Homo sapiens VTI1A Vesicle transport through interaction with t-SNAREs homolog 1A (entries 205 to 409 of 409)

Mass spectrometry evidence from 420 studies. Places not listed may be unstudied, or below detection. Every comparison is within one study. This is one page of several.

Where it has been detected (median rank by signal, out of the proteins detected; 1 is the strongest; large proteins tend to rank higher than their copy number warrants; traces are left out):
HUVEC; no. 4500 of 8500 (3 studies, 3800 to 4800)
CD4+ T cells; no. 4300 of 7700 (2 studies, 3500 to 5200)
A549 cells; no. 4200 of 7500 (12 studies, middle half 3900 to 4500)
SH-SY5Y cells; no. 4400 of 8000 (10 studies, middle half 3800 to 4900)
KM12SM cells; no. 4000 of 6700 (1 study)
22Rv1 cells; no. 3900 of 6100 (2 studies, 3300 to 4400)
LX-2 cells; no. 4200 of 7300 (2 studies, 3200 to 5200)
DKFZ-BT66 cells; no. 3700 of 5700 (1 study)
HFFF-TERT fibroblasts (Homo sapiens with Human betaherpesvirus 5); no. 4400 of 7800 (1 study)
NB1 cells; no. 4500 of 8300 (2 studies, 3900 to 5200)
mesangial cells; no. 4100 of 6800 (1 study)
ARPE-19 cells; no. 4500 of 8300 (1 study)
HFFF2 cells (Homo sapiens with Human betaherpesvirus 5); no. 4100 of 6800 (1 study)
prostate cancer organoids; no. 4200 of 7100 (1 study)
DKFZ-BT40 cells; no. 3700 of 5600 (1 study)
KBM-7 cells; no. 4300 of 7500 (1 study)
A549-hACE2 cells; no. 4100 of 6700 (1 study)
A431 cells; no. 4400 of 7900 (3 studies, 3000 to 4800)
MDA-MB-231 cells; no. 4100 of 6600 (11 studies, middle half 2100 to 4300)
induced pluripotent stem cells; no. 4400 of 7800 (5 studies, 1500 to 6600)
colorectal tumor; no. 5000 of 10000 (1 study)
SKOV3-IP1 cells; no. 4000 of 6300 (1 study)
LPS141 cells; no. 4500 of 8200 (1 study)
interventricular septum; no. 3700 of 5400 (1 study)
iPSC-derived neuronal cells; no. 4400 of 7600 (1 study)
gastric cancer cell lines; no. 4400 of 7500 (1 study)
SU.86.86 cells; no. 4500 of 7900 (1 study)
MEL202 R625G-DEG cells; no. 4500 of 7900 (1 study)
K562 cells; no. 4400 of 7500 (7 studies, 2200 to 4900)
Panc 10.05 cells; no. 3800 of 5500 (1 study)
MCF10A cells; no. 4400 of 7400 (3 studies, 710 to 5100)
H460 cells; no. 4100 of 6500 (1 study)
left ventricle; no. 4200 of 6700 (2 studies)
SW620 cells; no. 4200 of 6800 (3 studies, 2700 to 4400)
iPSC-derived microglia; no. 4200 of 6700 (2 studies, 3900 to 4500)
MEG-01 cells; no. 4400 of 7300 (2 studies, 3800 to 4900)
Mast97 cells; no. 4800 of 8700 (1 study)
induced neurons; no. 4500 of 7600 (3 studies, 2700 to 5200)
transplanted colon organoids; no. 4200 of 6700 (1 study)
HaCaT cells; no. 4700 of 8400 (3 studies, 3400 to 4800)
HL-60 cells; no. 4000 of 5900 (1 study)
A549 cells (Homo sapiens with Human adenovirus C serotype 5); no. 3900 of 5600 (1 study)
U1 cells (Homo sapiens with Human immunodeficiency virus 1); no. 4200 of 6400 (1 study)
synovial fibroblasts; no. 4000 of 6000 (1 study)
pancreatic tumor; no. 4700 of 8200 (2 studies, 4300 to 5100)
TT cells; no. 4700 of 8100 (1 study)
jejunal mucosa; no. 4200 of 6400 (1 study)
Merkel cell carcinoma xenograft tumor (Homo sapiens with Mus musculus); no. 5400 of 11000 (1 study)
KYSE-270 cells; no. 4800 of 8300 (1 study)
Calu-3 cells (Homo sapiens with Severe acute respiratory syndrome coronavirus 2); no. 4500 of 7400 (3 studies, 3800 to 4700)
MCF-7 cells; no. 4600 of 7800 (7 studies, 2500 to 5400)
MD55A3 cells; no. 4600 of 7700 (1 study)
cultured adipocytes; no. 4100 of 6000 (1 study)
retinal pigment epithelium; no. 4500 of 7100 (1 study)
A375 cells; no. 4600 of 7400 (4 studies, 3800 to 5600)
EA.hy926 cells; no. 4700 of 7900 (2 studies, 4600 to 4800)
WM239A cells; no. 4500 of 7200 (1 study)
iPSC-derived astrocytes (Homo sapiens with JC polyomavirus); no. 4600 of 7600 (1 study)
bone marrow plasma cells; no. 4100 of 5900 (1 study)
NCI-H2030 cells; no. 4800 of 7900 (1 study)
medulloblastoma tumor; no. 4900 of 8300 (1 study)
colon organoids; no. 4600 of 7500 (1 study)
prostate cancer cells; no. 4900 of 8400 (2 studies)
VCaP cells; no. 4500 of 7100 (1 study)
CD8+ CAR-T cells; no. 4300 of 6400 (1 study)
SEM cells; no. 4900 of 8100 (1 study)
RCC4 cells; no. 4300 of 6300 (1 study)
AsPC-1 cells; no. 4400 of 6700 (1 study)
H441 cells; no. 4800 of 7700 (2 studies, 4300 to 5200)
medulloblastoma; no. 4700 of 7700 (2 studies, 4700 to 4800)
SNU-423 cells; no. 4400 of 6600 (1 study)
iPSC-derived retinal pigment epithelium; no. 4700 of 7600 (1 study)
skin organoid epidermis; no. 4600 of 7100 (1 study)
SNU-C5 cells; no. 4900 of 8000 (1 study)
Ewing sarcoma cells; no. 4700 of 7300 (1 study)
melanoma; no. 4700 of 7300 (1 study)
cerebral organoids; no. 4800 of 7500 (3 studies, 4600 to 5300)
U937 cells; no. 4600 of 6800 (2 studies, 4500 to 4700)
iPSC-derived neural cells; no. 5100 of 8300 (1 study)
urothelial cells; no. 4800 of 7500 (1 study)
endothelial colony forming cells; no. 5100 of 8300 (1 study)
SNU-C5 cells (Homo sapiens with Escherichia coli); no. 5400 of 9100 (1 study)
HFFF2 cells; no. 4600 of 6700 (1 study)
A549 cells (Homo sapiens with Influenza A virus); no. 5300 of 8800 (2 studies, 5000 to 5600)
hESC-derived organoids; no. 4800 of 7200 (1 study)
SK-MEL-2 cells; no. 5100 of 8000 (1 study)
urothelial cells (Homo sapiens with BK polyomavirus); no. 4900 of 7500 (1 study)
RKO cells; no. 4900 of 7300 (2 studies, 4600 to 5200)
BE(2)-C cells; no. 4900 of 7400 (1 study)
SK-MEL-147 cells; no. 5200 of 8000 (1 study)
NALM-6 cells; no. 5200 of 8100 (1 study)
MDA-MB-468 cells; no. 6000 of 11000 (1 study)
renal proximal tubular epithelial cells; no. 5100 of 7500 (1 study)
SW1463 cells; no. 5400 of 8600 (1 study)
HAP1 cells; no. 4900 of 7100 (3 studies, 4700 to 5100)
renal proximal tubular epithelial cells (Homo sapiens with BK polyomavirus); no. 5100 of 7500 (1 study)
GAMG cells; no. 5100 of 7400 (1 study)
LS1034 cells; no. 5300 of 7900 (1 study)
trophectoderm-like cells; no. 5700 of 8600 (1 study)
OPM-2 cells; no. 5600 of 8100 (1 study)
embryonic stem cells; no. 6000 of 9300 (2 studies)
1321N1 cells; no. 7200 of 11000 (1 study)

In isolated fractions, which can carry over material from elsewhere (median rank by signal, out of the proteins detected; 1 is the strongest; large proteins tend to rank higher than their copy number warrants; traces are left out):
ARPE-19 cells, late endosomes; no. 400 of 2400 (1 study)
NB-EBC1 cells, plasma membrane; no. 640 of 5000 (1 study)
ARPE-19 cells, early endosomes; no. 460 of 2600 (1 study)
A549 cells, late endosomes (Homo sapiens with Influenza A virus); no. 880 of 7200 (1 study)
rhabdomyosarcoma cells, membranes; no. 690 of 4500 (1 study)
IMR-5 cells, plasma membrane; no. 730 of 4500 (1 study)
HEK293T cells, microsomes; no. 880 of 5600 (1 study)
myoblasts, membranes; no. 740 of 3000 (1 study)
MDA-MB-231 cells, membranes; no. 920 of 4300 (1 study)
A549 cells, early endosomes (Homo sapiens with Influenza A virus); no. 1200 of 7400 (1 study)
MRC-5 cells, membranes; no. 760 of 2800 (1 study)
SK-N-AS cells, plasma membrane; no. 970 of 4400 (1 study)
NLF cells, plasma membrane; no. 970 of 4300 (1 study)
NBL-S cells, plasma membrane; no. 1100 of 4800 (1 study)
SH-SY5Y cells, plasma membrane; no. 1100 of 4600 (1 study)
SK-N-BE(2)-C cells, plasma membrane; no. 1300 of 4900 (1 study)
IMR-90 cells, soluble fraction; no. 1700 of 7100 (1 study)
fibroblasts, organelles; no. 1800 of 6700 (1 study)
fibroblasts, organelles (Homo sapiens with Murine respirovirus); no. 1800 of 6700 (1 study)

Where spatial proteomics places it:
Golgi apparatus, including endosome and lysosome; HCC827 cells, MCF7 cells, NCI-H322 cells, U251 cells
endosome (UniProt gives cytoplasmic vesicle and Golgi); U2OS cells
endoplasmic reticulum (UniProt gives cytoplasmic vesicle and Golgi); MRC-5 cells, fibroblasts

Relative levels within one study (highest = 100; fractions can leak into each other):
foreskin fibroblasts 100, embryoid bodies 52, induced pluripotent stem cells 40
MCF7 cells 100, BLM cells 78, Jurkat cells 76, NCI-H1975 cells 70, down to SK-MEL-147 cells 37
fractions of HEK293T cells: REEP5-positive ER membrane vesicles 100, microsomes 73, whole 19
fractions of HEK293T cells: microsomes 100, SEC61b-positive ER membrane vesicles 62, whole 21

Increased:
human A549 lung carcinoma cells | cisplatin vs dimethylformamide vehicle | 1.7× (n=5)
primary human brain astrocytes cultured from healthy cortical tissue | SARS-CoV-2 infection vs mock | 1.4× (n=3)
primary human brain astrocytes cultured from healthy cortical tissue | HIV-1 and SARS-CoV-2 co-infection vs mock | 1.3× (n=3)
primary normal human bronchial epithelial cells (NHBE) grown in culture | SARS-CoV-2 infection vs mock, both vehicle-treated | 1.5× (n=6)
stably transduced human cultured cells | PIM3 overexpression vs empty vector control | 3.6× (n=3)
embryoid bodies differentiated from human HS980 embryonic stem cells vs human HS980 embryonic stem cells | embryoid body differentiation vs undifferentiated stem cells | 1.4× (n=3)
microdissected parenchymal regions of pancreas from pancreatic ductal adenocarcinoma patients | neoplastic parenchyma vs histologically healthy acinar parenchyma | 3× (n=9)
patient-derived GNS166 glioma stem cells cultured as adherent neural stem cell cultures | 5 µM FRB44 vs untreated | 1.8× (n=4)
patient-derived GNS166 glioma stem cells cultured as adherent neural stem cell cultures | 5 µM FRB56 vs untreated | 1.8× (n=4)
lysosomes purified from human HEK293T cells | LYSET knockout vs wild type | 1.7× (n=3)
proliferative early-passage human IMR90 lung fibroblasts | Inflachromene (5 days) vs untreated | 2.1× (n=3)
induced hepatocytes differentiated from human iPSCs in culture vs human induced pluripotent stem cells | induced hepatocytes vs iPSCs, both control | 1.7× (n=5)
human hiPSC-derived Ngn2-induced neurons vs human hiPSCs | Ngn2-induced neurons (18 days) vs hiPSCs | 5.2× (n=2)
H9 human embryonic stem cells differentiating into induced neurons by NGN2 induction | day 2 vs day 0 of neuronal differentiation | 1.5× (n=2)
H9 human embryonic stem cells differentiating into induced neurons by NGN2 induction | day 4 vs day 0 of neuronal differentiation | 2× (n=2)
H9 human embryonic stem cells differentiating into induced neurons by NGN2 induction | day 6 vs day 0 of neuronal differentiation | 2.3× (n=2)
H9 human embryonic stem cells differentiating into induced neurons by NGN2 induction | day 8 vs day 0 of neuronal differentiation | 3.6× (n=2); this study has 2 more such comparisons
human iPSC-derived cells carrying doxycycline-inducible NGN2, cultured feeder-free | day 7 of neuronal induction vs undifferentiated iPSCs | 2.7× (n=3)
human iPSC-derived cells carrying doxycycline-inducible NGN2, cultured feeder-free | day 14 of neuronal induction vs undifferentiated iPSCs | 2.3× (n=3)
human iPSC-derived cardiomyocytes | day 60 vs day 5 of maturation, cTnC D65A mutant | 3.5× (n=3)
human induced pluripotent stem cells differentiated into keratinocytes in culture | day 17 of differentiation vs day 0 | 1.8× (n=5)
human Ff-I01 iPSCs differentiated into hepatocyte-like cells in 2D culture | day 9 of differentiation vs day 0 iPSCs | 1.3× (n=3)
human Ff-I01 iPSCs differentiated into hepatocyte-like cells in 2D culture | day 11 of differentiation vs day 0 iPSCs | 2× (n=3)
human Ff-I01 iPSCs differentiated into hepatocyte-like cells in 2D culture | day 13 of differentiation vs day 0 iPSCs | 2.9× (n=3)
human Ff-I01 iPSCs differentiated into hepatocyte-like cells in 2D culture | day 17 of differentiation vs day 0 iPSCs | 5.6× (n=2)
human Ff-I01 iPSCs differentiated into hepatocyte-like cells in 2D culture | day 21 of differentiation vs day 0 iPSCs | 4.4× (n=3)
lysosomes isolated by Lyso-IP from human K562 CRISPRi cells (total lysosomal extract) | ATP6V1E1 knockdown vs non-targeting control | 1.3× (n=3)
human LNCaP cells | compound T (48 h) vs DMSO | 1.5× (n=3)
human LUHMES cells differentiated towards neurons in culture | day 15 of differentiation vs day 0, wild type | 1.9× (n=3)
human MCF-7 breast cancer cells | FGF2 (24 h) vs control | 1.8× (n=3)
human MCF7 breast cancer cells | STARD7 shRNA knockdown vs control shRNA | 2× (n=3)
human MDA-MB-231 breast cancer cells | NEDD4 siRNA knockdown vs control siRNA | 1.3× (n=3)
human pancreatic ductal adenocarcinoma cells | sotorasib plus JWJ-01-306 vs sotorasib alone (5 days) | 1.6× (n=3)
in vitro differentiated human SGBS adipocytes | 10 µM TBBPA vs DMSO (8 days) | 1.7× (n=4)
human SH-SY5Y neuroblastoma cells | retinoic acid in 10% FBS for 6 days vs undifferentiated | 1.6× (n=3)
human SH-SY5Y neuroblastoma cells | retinoic acid then retinoic acid plus TPA in 10% FBS for 6 days vs undifferentiated | 1.6× (n=3)
human SH-SY5Y neuroblastoma cells | retinoic acid in 3% FBS for 6 days vs undifferentiated | 1.7× (n=3)
human SH-SY5Y neuroblastoma cells | differentiation for 10 days vs undifferentiated, wild type | 1.9× (n=3)
culture supernatant of human THP-1 cells | TNF plus cycloheximide (24 h) vs before treatment | quantified only in 24 h (n=4)
human U251 glioblastoma cells under continuous temozolomide treatment | temozolomide for 3 days vs untreated | 2.3× (n=5)
human U251 glioblastoma cells under continuous temozolomide treatment | temozolomide for 6 days vs untreated | 2.4× (n=5)
human U251 glioblastoma cells under continuous temozolomide treatment | temozolomide for 10 days vs untreated | 1.9× (n=5)
human U251 glioblastoma cells under continuous temozolomide treatment | temozolomide for 13 days vs untreated | 1.7× (n=5)
human U-2 OS osteosarcoma cells | CPSF6 knockdown vs non-silencing control, both at 32 °C | 2× (n=4)

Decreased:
human 22Rv1 prostate cancer cells vs human RWPE-1 benign prostate epithelial cells | 22Rv1 prostate cancer cells vs benign RWPE-1 cells, both in MEM | 3.9× (n=3)
esophageal biopsies from humans | Barrett's esophagus vs normal esophagus | 1.6× (n=5)
human HEK293 cells grown on galactose medium | HA-tagged Orf9b expression vs mock, in wild-type cells | quantified only in WT mock (n=4)
human HT-1080 fibrosarcoma cells | RSL3 vs vehicle (DMSO) | 1.4× (n=3)
human induced pluripotent stem cells 201B7 vs human dermal fibroblasts HDF1388 in culture | iPSC 201B7 vs parental dermal fibroblasts | 2.6× (n=3)
human K029A melanoma cells | chronic BRAF-inhibitor resistant vs parental, both DMSO-treated | 1.5× (n=3)
human LNCaP prostate cancer cells vs human RWPE-1 benign prostate epithelial cells | LNCaP prostate cancer cells vs benign RWPE-1 cells, both in MEM | 1.6× (n=3)
human PC3 prostate cancer cells vs human RWPE-1 benign prostate epithelial cells | PC3 prostate cancer cells vs benign RWPE-1 cells, both in MEM | 2.3× (n=3)
laser-microdissected cells from formalin-fixed prostate tissue of a patient with signet ring cell carcinoma | signet ring carcinoma cells vs non-cancerous epithelial cells | 1.9× (n=3)
human SEM B-cell acute lymphoblastic leukemia cells carrying an auxin-inducible degron on CTCF | CTCF degradation by IAA (24 h) vs untreated | 1.3× (n=3)
human SEM B-cell acute lymphoblastic leukemia cells carrying an auxin-inducible degron on CTCF | CTCF degradation by IAA (48 h) vs untreated | 1.4× (n=3)

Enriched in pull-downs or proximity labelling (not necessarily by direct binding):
anti-FLAG pull-downs from human HEK293 cells | FLAG-ACAD11 pull-down vs empty vector control pull-down | 5.5× (n=5)
GFP-Trap pull-downs from human HEK293 cells overexpressing EGFP-tagged constructs | EGFP-MAST1 truncation mast27 pull-down vs EGFP alone | quantified only in MAST1 trunc 27 (n=3)
GFP-Trap pull-downs from human HEK293 cells overexpressing EGFP-tagged constructs | EGFP-MAST1 truncation mast116 pull-down vs EGFP alone | quantified only in MAST1 trunc 116 (n=3)
GFP-Trap pull-downs from human HEK293 cells overexpressing EGFP-tagged constructs | EGFP-MAST1 truncation mast168 pull-down vs EGFP alone | quantified only in MAST1 trunc 168 (n=3)
anti-GFP BiCAP pull-downs from human HEK293T cells co-expressing V1 and V2 constructs | FAM134B BiCAP pull-down vs control vector pull-down, both with Torin 1 | quantified only in FAM134B Torin (n=3)
streptavidin pull-downs of biotinylated proteins from human HEK293T cells | APEX2-HspB2 with equimolar HspB3 vs APEX2-NLS control | 3× (n=2)
streptavidin pull-downs of APEX2-biotinylated proteins from human HEK293T cells | late endosome/lysosome APEX2 (LAMTOR1) vs cytosolic APEX2 (NES) | 6× (n=3)
GFP-Trap pull-downs from lentivirally transduced human HUVECs | mEGFP-SEC22B pull-down vs mEGFP alone pull-down | quantified only in SEC22B-GFP (n=3)
GFP-Trap pull-downs from transfected human RPE-1 cells | LAMTOR1-GFP pull-down vs GFP alone, in USP32 wild-type cells | quantified only in USP32 WT (n=3)
streptavidin pull-downs of biotinylated proteins from human umbilical vein endothelial cells (HUVEC) | Rab27a-APEX2 pull-down vs NES-APEX2 pull-down | 4.2× (n=3)
streptavidin pull-downs of biotinylated proteins from human umbilical vein endothelial cells (HUVEC) | Rab3b-APEX2 pull-down vs NES-APEX2 pull-down | 5.6× (n=3)

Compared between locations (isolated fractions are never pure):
Homo sapiens A549 cells | late vs early endosomes, infected without amphotericin B | 1.6× higher (n=3)
extracellular vesicles isolated by density gradient from postmortem brain tissue of individuals with Alzheimer's disease | density fraction 7 (mitochondria-enriched EVs) vs fraction 4 (endo-lysosomal-enriched EVs) | 1.7× lower (n=8)
Homo sapiens CD4+ T cells | membrane/organelle fraction vs cytosol, resting cells | 2.5× higher (n=3)
Homo sapiens | fibroblasts vs iPSCs | 2.2× higher (n=3)
Homo sapiens | foreskin fibroblasts vs HS980 embryonic stem cells | 1.6× higher (n=3)
Homo sapiens | HCT116 vs HCT15 cells, both with BSA vehicle | 2.4× higher (n=6)
human HEK293T cells expressing cleavable epitope-tagged REEP5 | microsomes vs cell lysate | 3.5× higher (n=3)
human HEK293T cells expressing cleavable epitope-tagged SEC61b | microsomes vs cell lysate | 4.6× higher (n=3)
Homo sapiens | HLE cells vs PH5CH hepatocytes | 2.1× lower (n=3)
extracellular vesicles from conditioned medium of human Jurkat cells | 100,000 g pellet vs 10,000 g pellet | 3.2× higher (n=3)
Homo sapiens | whole adipose tissue vs stromal vascular fraction | 1.9× higher (n=7)